Phosphatidate cytidylyltransferase, mitochondrial (TAMM41) in Homo sapiens (entries 1 to 191 of 382)

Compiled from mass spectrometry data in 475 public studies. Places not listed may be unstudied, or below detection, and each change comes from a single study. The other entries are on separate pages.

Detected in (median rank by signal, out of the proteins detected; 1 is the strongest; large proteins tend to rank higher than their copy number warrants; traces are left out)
  OV231 cells; rank 1400 of 7200 (1 study)
  PSN1 cells; rank 1800 of 8900 (1 study)
  skin tumor; rank 1700 of 6500 (1 study)
  iPSC-derived endothelial cells; rank 1700 of 6700 (1 study)
  PEO1 cells; rank 1700 of 6300 (1 study)
  CD4+ T cells; rank 1900 of 7700 (1 study)
  NCI-H23 cells; rank 1700 of 6100 (2 studies, 1400 to 2100)
  prostate cancer cells; rank 2300 of 9600 (1 study)
  SW1463 cells; rank 2200 of 8600 (1 study)
  RH36 cells; rank 1600 of 4300 (1 study)
  induced hepatocytes; rank 1900 of 5900 (1 study)
  Ramos cells; rank 2100 of 6600 (3 studies, 2000 to 3100)
  iPSC-derived cardiomyocytes; rank 2100 of 6100 (4 studies, 2000 to 2600)
  trophectoderm-like cells; rank 2600 of 8600 (1 study)
  HEK293T cells (Homo sapiens with Severe acute respiratory syndrome coronavirus 2); rank 2000 of 5200 (1 study)
  KM12 cells; rank 2300 of 6700 (1 study)
  glioblastoma stem cells; rank 1400 of 2500 (1 study)
  iPSC-derived dopaminergic neurons; rank 2600 of 8800 (1 study)
  OCI-Ly1 cells; rank 2500 of 7900 (1 study)
  GP2d cells; rank 2400 of 6700 (1 study)
  blood outgrowth endothelial cells; rank 2700 of 8300 (1 study)
  lung endothelial cells; rank 2800 of 8500 (1 study)
  bile duct; rank 2000 of 4600 (1 study)
  H4 neuroglioma cells; rank 1800 of 3500 (1 study)
  patient-derived glioblastoma cells; rank 2000 of 4100 (1 study)
  diffuse intrinsic pontine glioma cells; rank 1900 of 3800 (1 study)
  LNCaP cells; rank 2400 of 6100 (6 studies, 1600 to 3200)
  RD cells; rank 2700 of 7700 (2 studies, 1500 to 3900)
  KM12L4a cells; rank 2300 of 5600 (1 study)
  adrenal gland; rank 2500 of 6300 (1 study)
  iPSC-derived macrophages; rank 3000 of 9100 (1 study)
  H460 cells; rank 2500 of 6500 (1 study)
  HCC1937 cells; rank 2000 of 4100 (1 study)
  temporal cortex; rank 2200 of 4800 (2 studies, 1900 to 2500)
  cerebellum; rank 1700 of 2900 (1 study)
  aortic endothelial cells; rank 3000 of 8600 (1 study)
  MKN45 cells; rank 1600 of 2400 (1 study)
  T-REx-293 cells; rank 2700 of 7100 (2 studies, 2400 to 3100)
  iPSC-derived midbrain dopaminergic neurons; rank 2700 of 6800 (2 studies, 2500 to 2900)
  2-cell embryo; rank 2500 of 6100 (1 study)
  skin organoid epidermis; rank 2700 of 7100 (1 study)
  frontal cortex; rank 2100 of 4100 (1 study)
  GSC456 glioblastoma stem cells; rank 2700 of 7000 (1 study)
  cortical organoids; rank 2500 of 6100 (1 study)
  SUM159PT cells; rank 2600 of 6200 (2 studies, 1700 to 3500)
  cardiac endothelial cells; rank 3000 of 8400 (1 study)
  NUGC-4 cells; rank 1600 of 2300 (1 study)
  proximal tubular epithelial cells; rank 2600 of 6400 (1 study)
  heart; rank 2200 of 4200 (1 study)
  cultured breast cell line; rank 2800 of 6900 (1 study)
  HAP1 cells; rank 2800 of 7100 (10 studies, middle half 2700 to 3000)
  liver endothelial cells; rank 3100 of 8400 (1 study)
  iPSC-derived astrocytes; rank 2800 of 6800 (4 studies, 2300 to 4600)
  HL-60 cells; rank 2500 of 5400 (3 studies, 2000 to 3700)
  A2780 cells; rank 3000 of 7600 (2 studies, 2900 to 3100)
  cardiac microtissue; rank 2000 of 3300 (1 study)
  HepG2 cells; rank 3000 of 7700 (13 studies, middle half 2900 to 3700)
  DLD-1 cells; rank 3300 of 8900 (3 studies, 890 to 4200)
  NCI-H660 cells; rank 3400 of 9500 (1 study)
  BT-20 cells; rank 3100 of 8100 (1 study)
  MOLM-13 cells; rank 2800 of 6600 (2 studies, 1800 to 3800)
  pancreatic cancer cells; rank 2700 of 5900 (2 studies, 450 to 4900)
  endothelial colony forming cells; rank 3200 of 8300 (1 study)
  H4 cells; rank 2500 of 5100 (1 study)
  brain endothelial cells; rank 3200 of 8500 (1 study)
  LS1034 cells; rank 3100 of 7900 (1 study)
  KYSE-270 cells; rank 3200 of 8300 (1 study)
  prostate tumor orthograft (Homo sapiens with Mus musculus); rank 1800 of 2700 (1 study)
  white matter; rank 2600 of 5200 (2 studies, 2100 to 3100)
  prefrontal cortex; rank 3300 of 8500 (1 study)
  HEK293T cells; rank 2900 of 6300 (25 studies, middle half 2700 to 3800)
  induced pluripotent stem cells; rank 3200 of 7700 (12 studies, middle half 2500 to 4000)
  left ventricle; rank 2900 of 6200 (3 studies, 2400 to 3400)
  cervical squamous cell carcinoma cells; rank 2900 of 6300 (1 study)
  substantia nigra; rank 2600 of 5000 (2 studies, 1800 to 3400)
  Mast97 cells; rank 3400 of 8700 (1 study)
  kidney tubular epithelial cells; rank 3500 of 9200 (1 study)
  germinal vesicle oocytes; rank 2800 of 6000 (1 study)
  colorectal tumor; rank 3700 of 10000 (1 study)
  MEG-01 cells; rank 3100 of 7300 (2 studies, 2400 to 3900)
  kidney endothelial cells; rank 3400 of 8500 (1 study)
  N/TERT-1 keratinocytes; rank 3100 of 6900 (1 study)
  MAST109 cells; rank 3500 of 8700 (1 study)
  MCF-7 cells; rank 3000 of 6400 (15 studies, middle half 2500 to 3400)
  iPSC-derived cardiac cells; rank 3100 of 6800 (1 study)
  OVCAR-3 cells; rank 3500 of 8700 (2 studies, 2400 to 4500)
  iPSC-derived midbrain progenitor cells; rank 3100 of 6700 (1 study)
  AMO-1 cells; rank 2700 of 5300 (1 study)
  OV81.2 cells; rank 3200 of 7200 (1 study)
  LS180 cells; rank 4000 of 11000 (1 study)
  K562 cells; rank 3100 of 6500 (18 studies, middle half 2400 to 3500)
  KBM-7 cells; rank 3300 of 7500 (1 study)
  myocardium; rank 2900 of 6000 (1 study)
  OVCAR-8 cells; rank 3100 of 6600 (1 study)
  differentiated neural progenitor cells; rank 2900 of 5900 (1 study)
  KM12C cells; rank 3100 of 6800 (1 study)
  fibroblasts (Homo sapiens with Human betaherpesvirus 5); rank 3200 of 6900 (1 study)
  heart left ventricle; rank 3200 of 6800 (2 studies, 2900 to 3400)
  craniopharyngioma; rank 2800 of 5300 (1 study)
  keratinocytes; rank 2400 of 4000 (3 studies, 2300 to 3100)
  MCF7 and T47D cells; rank 3300 of 7400 (1 study)
  SU.86.86 cells; rank 3400 of 7900 (1 study)
  QBI-293 cells; rank 3200 of 7000 (1 study)
  HEK293 cells; rank 3300 of 7100 (28 studies, middle half 2900 to 3900)
  embryoid bodies; rank 3800 of 9500 (1 study)
  PC-3 cells; rank 3200 of 6900 (7 studies, 2400 to 4500)
  umbilical vein endothelial cells; rank 3100 of 6200 (2 studies, 3000 to 3200)
  mammary xenograft tumor (Homo sapiens with Mus musculus); rank 3600 of 8300 (1 study)
  right atrium; rank 2900 of 5300 (1 study)
  MCF10A cells; rank 3400 of 7300 (4 studies, 2200 to 3700)
  U-87 MG cells; rank 3500 of 7900 (2 studies)
  retinal pigment epithelium; rank 3300 of 7100 (1 study)
  Flp-In T-REx 293 cells; rank 3600 of 8300 (1 study)
  143B cells; rank 2700 of 4500 (1 study)
  cerebral cortex; rank 3100 of 6100 (2 studies, 2700 to 3500)
  WaGa cells (Homo sapiens with Merkel cell polyomavirus); rank 2600 of 4200 (1 study)
  brain microvascular endothelial cells; rank 3300 of 6500 (2 studies, 3000 to 3600)
  memory T cells; rank 3000 of 5500 (1 study)
  KM12SM cells; rank 3300 of 6700 (1 study)
  SK-MEL-239 cells; rank 2800 of 4700 (1 study)
  iPSC-derived cardioids; rank 2800 of 4600 (1 study)
  PeTa cells; rank 2500 of 3700 (1 study)
  LP-1 cells; rank 3800 of 8100 (1 study)
  Hs 578T cells; rank 3200 of 5800 (1 study)
  cerebral organoids; rank 3600 of 7200 (4 studies, 2900 to 5000)
  induced neurons; rank 3700 of 7600 (3 studies, 1700 to 6600)
  A549 cells (Homo sapiens with Influenza A virus); rank 3900 of 8600 (3 studies, 3200 to 4100)
  BE(2)-C cells; rank 3600 of 7400 (1 study)
  articular chondrocytes; rank 3600 of 7200 (1 study)
  T cells; rank 2800 of 4400 (1 study)
  dermal fibroblasts; rank 3600 of 7500 (2 studies, 2000 to 5300)
  tumor pericytes; rank 3200 of 5600 (1 study)
  PLB-985 cells; rank 3300 of 5900 (1 study)
  KCNR cells; rank 4000 of 8700 (1 study)
  left atrium; rank 3100 of 5300 (1 study)
  naive T cells; rank 3100 of 5400 (1 study)
  right atrial appendage; rank 2700 of 3900 (1 study)
  iPSC-derived neurons; rank 3500 of 6900 (5 studies, 2500 to 4300)
  AGS cells; rank 3400 of 6500 (2 studies, 3100 to 3800)
  22Rv1 cells; rank 3300 of 6000 (5 studies, 2600 to 3500)
  KG-1 cells; rank 3300 of 6000 (1 study)
  breast tumor; rank 2900 of 4600 (1 study)
  Merkel cell carcinoma xenograft tumor (Homo sapiens with Mus musculus); rank 4500 of 11000 (1 study)
  cholangiocytes; rank 3700 of 7500 (1 study)
  A375 cells; rank 3400 of 6100 (9 studies, middle half 3100 to 3600)
  temporal artery; rank 2800 of 4200 (1 study)
  SaOS-2 cells; rank 3200 of 5400 (2 studies, 2300 to 4100)
  HUVEC; rank 3800 of 7500 (4 studies, 2100 to 4900)
  LGG275 astrocytoma cells; rank 3200 of 5300 (1 study)
  1321N1 cells; rank 4500 of 11000 (1 study)
  SK-N-BE(2) cells; rank 3800 of 7600 (1 study)
  pancreatic islets; rank 3600 of 6900 (1 study)
  LM3 cells; rank 3200 of 5300 (1 study)
  MV4-11 cells; rank 4000 of 8400 (2 studies, 3900 to 4200)
  HEK293 Flp-In cells; rank 4000 of 8400 (1 study)
  colon organoids; rank 3800 of 7500 (1 study)
  Jurkat cells; rank 3500 of 6500 (9 studies, middle half 3300 to 3900)
  MM.1S cells; rank 3700 of 7000 (3 studies, 2400 to 4200)
  low-grade serous ovarian carcinoma cell lines; rank 3300 of 5500 (1 study)
  occipital artery; rank 2900 of 4200 (1 study)
  organotypic epidermis; rank 3600 of 6700 (1 study)
  SK-MEL-28 cells; rank 4600 of 11000 (1 study)
  cardiac organoids; rank 3200 of 5200 (2 studies, 2500 to 4000)
  MIA PaCa-2 cells; rank 3700 of 6800 (5 studies, 2500 to 4600)
  peripheral blood AML blasts; rank 3400 of 5500 (1 study)
  AML cells; rank 3500 of 6000 (1 study)
  SW480 cells; rank 3900 of 7400 (6 studies, 2700 to 5300)
  hippocampal graft (Homo sapiens with Mus musculus); rank 4000 of 7600 (1 study)
  A673 cells; rank 3600 of 6300 (1 study)
  CD8+ CAR-T cells; rank 3700 of 6400 (1 study)
  lymphoma cell lines; rank 4400 of 9100 (1 study)
  Panc-1 cells; rank 3700 of 6600 (2 studies, 2400 to 5100)
  NCI-H2030 cells; rank 3300 of 5000 (1 study)
  WM239A cells; rank 3900 of 7200 (1 study)
  A549 cells; rank 4000 of 7500 (14 studies, middle half 3700 to 4600)
  midbrain organoids; rank 3700 of 6300 (1 study)
  peripheral blood leukemia cells; rank 3500 of 5600 (2 studies, 3300 to 3600)
  U-937 cells; rank 3500 of 5800 (1 study)
  fibroblasts; rank 3900 of 7200 (2 studies, 3500 to 4400)
  NALM-6 cells; rank 4200 of 8100 (1 study)
  DKFZ-BT40 cells; rank 3500 of 5600 (1 study)
  D283 Med cells; rank 4600 of 9600 (1 study)
  MDA-MB-231 cells; rank 3800 of 6400 (13 studies, middle half 3300 to 4100)
  granulosa cells; rank 3200 of 4600 (1 study)
  T-ALL cells; rank 4100 of 7500 (1 study)
  iPSC-derived neural cells; rank 4300 of 8300 (1 study)
  high-grade glioma; rank 3200 of 4600 (1 study)
  peripheral blood mononuclear cells; rank 3600 of 5700 (2 studies, 3000 to 4100)
  HFF-1 cells; rank 4000 of 7200 (2 studies, 3600 to 4500)
  DKFZ-BT66 cells; rank 3600 of 5700 (1 study)
  OPM-2 cells; rank 4300 of 8100 (1 study)